PET494 (COX3 mRNA-specific translational activator PET494), Saccharomyces cerevisiae [P07390]

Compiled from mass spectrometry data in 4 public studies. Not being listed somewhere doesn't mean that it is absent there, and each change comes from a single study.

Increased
- oleate vs glucose as carbon source — whole cells of Saccharomyces cerevisiae strain BY4741 — quantified only in oleate (n=4)

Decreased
- 2 h recovery vs YPE growth, wild type — Saccharomyces cerevisiae cells — 1.6× (n=3)
- 37 °C vs 23 °C in wild type — mitochondria isolated from Saccharomyces cerevisiae YPH499 cells — 1.9× (n=4)

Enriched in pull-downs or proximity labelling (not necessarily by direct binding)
- intermembrane space APEX vs no APEX, wild type — streptavidin pull-downs of biotinylated proteins from isolated mitochondria of Saccharomyces cerevisiae — quantified only in WT IMS-APEX (n=4)